## CELE_F56D5.6 FK506-binding protein 5-like, Caenorhabditis elegans

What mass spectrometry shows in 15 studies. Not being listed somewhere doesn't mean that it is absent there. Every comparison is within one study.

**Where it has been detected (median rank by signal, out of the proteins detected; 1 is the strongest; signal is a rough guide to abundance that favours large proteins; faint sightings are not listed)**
- dauer larva: no. 1200 of 3100 (1 study)
- intestine: no. 1000 of 2100 (1 study)
- whole organism: no. 1600 of 4500 (5 studies, 260 to 2700)
- whole animal: no. 1600 of 3300 (2 studies, 140 to 3000)
- whole body: no. 2200 of 4900 (2 studies, 2100 to 2400)
- larva: no. 1900 of 3300 (1 study)
- young adult: no. 3400 of 4900 (1 study)

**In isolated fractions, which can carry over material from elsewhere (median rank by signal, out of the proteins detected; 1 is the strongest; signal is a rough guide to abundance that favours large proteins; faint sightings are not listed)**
- whole-animal lysate, soluble fraction: no. 990 of 4000 (1 study)

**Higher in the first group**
- UV-B (60 mJ/cm2, 6 h) vs mock treatment [whole L1 larvae of Caenorhabditis elegans (wild type N2)]: 1.6-fold (n=5)
- UV-B (60 mJ/cm2, 6 h) vs mock treatment [whole L1 larvae of Caenorhabditis elegans lin-52(n771) mutants]: 1.6-fold (n=5)
- day 5 vs day 1 of adulthood, wild type [whole adult C. elegans worms]: 1.8-fold (n=4)
- daf-2(e1370) vs wild type, both at day 15 of adulthood [whole adult C. elegans worms]: 2.9-fold (n=4)
- adult day 12 vs adult day 2, both control RNAi [whole adult Caenorhabditis elegans worms fed E. coli HT115]: 1.7-fold (n=5)
- cisplatin (300 ug/ml, 6 h) vs untreated [1-day-old adult Caenorhabditis elegans wild-type worms]: 1.4-fold (n=4)

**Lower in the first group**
- L3 larvae (exiting dauer) vs dauer larvae [whole daf-2(e1370) mutant Caenorhabditis elegans larvae]: 3.8-fold (n=3)
- ufd-3 mutant vs wild type [whole Caenorhabditis elegans worms]: 2.3-fold (n=3)

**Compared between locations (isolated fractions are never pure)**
- gonad vs intestine, single-worm tissue [Caenorhabditis elegans]: quantified only in intestine, 1 worm (n=6)
- gonad vs intestine, tissue pooled from five worms [Caenorhabditis elegans]: quantified only in intestine, 5 worms (n=4)
- gonad vs intestine [Caenorhabditis elegans]: quantified only in intestine (n=3)